## NADH-cytochrome b5 reductase (TCDM_02568), Trypanosoma cruzi

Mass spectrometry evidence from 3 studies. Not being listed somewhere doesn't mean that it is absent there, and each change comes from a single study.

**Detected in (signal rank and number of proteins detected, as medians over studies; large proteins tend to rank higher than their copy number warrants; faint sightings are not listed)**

cultured cells (Trypanosoma cruzi with Rattus norvegicus) [no. 390 of 3100 (1 study)]
cultured cells [no. 540 of 3200 (3 studies, 470 to 630)]
cultured cells [no. 510 of 1900 (1 study)]

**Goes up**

Trypanosoma cruzi Sylvio X10 metacyclic trypomastigotes purified from culture vs Trypanosoma cruzi Sylvio X10 epimastigotes from axenic culture; metacyclic trypomastigotes vs epimastigotes: 1.8x (n=4)
Trypanosoma cruzi Sylvio X10 amastigotes purified from infected H9-C2 cardiomyocyte cultures vs Trypanosoma cruzi Sylvio X10 epimastigotes from axenic culture; amastigotes vs epimastigotes: 1.3x (n=4)